Title: TMN2, Transmembrane 9 superfamily member 2 in Arabidopsis thaliana

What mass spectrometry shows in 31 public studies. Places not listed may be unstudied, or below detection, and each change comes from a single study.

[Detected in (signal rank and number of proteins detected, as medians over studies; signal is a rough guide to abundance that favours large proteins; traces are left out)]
  mature pollen | no. 720 of 3700 (1 study)
  root | no. 1100 of 6600 (5 studies, 370 to 2100)
  rosette | no. 1100 of 4600 (2 studies, 820 to 1300)
  shoot | no. 1400 of 5200 (4 studies, 1000 to 2400)
  seedling | no. 2300 of 4700 (9 studies, middle half 1700 to 3000)
  leaf epidermis | no. 2200 of 3700 (1 study)
  leaf | no. 2200 of 3800 (2 studies, 1800 to 2600)
  whole plant | no. 2800 of 4800 (3 studies, 2800 to 6800)
  seed | no. 4300 of 7800 (1 study)

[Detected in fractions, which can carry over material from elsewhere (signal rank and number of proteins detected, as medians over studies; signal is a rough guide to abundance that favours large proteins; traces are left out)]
  root, plasma membrane | no. 510 of 4800 (1 study)
  chloroplasts | no. 660 of 3700 (1 study)
  shoot, thylakoids | no. 690 of 2600 (1 study)
  inflorescence, nuclei-enriched extract | no. 870 of 3200 (1 study)

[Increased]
  jasmonic acid vs control medium [chromatin-enriched fraction of 5-day-old etiolated Arabidopsis thaliana al6 mutant seedling shoots]: quantified only in al6 JA (n=3)

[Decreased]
  48 h white light vs 0 h (etiolated) [whole seedlings of Arabidopsis thaliana Col-0 grown 3 days in the dark]: 1.8× (n=3)
  72 h white light vs 0 h (etiolated) [whole seedlings of Arabidopsis thaliana Col-0 grown 3 days in the dark]: 1.6× (n=3)
  carbon starvation vs control with carbon, in atg5 knockout [Arabidopsis thaliana plants]: 5.1× (n=4)
  carbon starvation vs control with carbon, in atg7 knockout [Arabidopsis thaliana plants]: 6.1× (n=4)
  carbon starvation vs control with carbon, in atg8 nine-gene mutant [Arabidopsis thaliana plants]: 1.7× (n=4)

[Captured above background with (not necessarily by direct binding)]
  CASP1-TurboID vs plasma membrane TurboID (SYP122) [streptavidin pull-downs from roots of Arabidopsis thaliana seedlings fed biotin]: 6.8× (n=3)

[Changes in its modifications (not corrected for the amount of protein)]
  K424 ubiquitination (K-ε-GG) (Q940S0): dexamethasone (10 µM, 6 h, VND7 induction) vs mock, in VND7-VP16-GR line [10-day-old Arabidopsis thaliana seedlings]: 2.1× higher (n=4)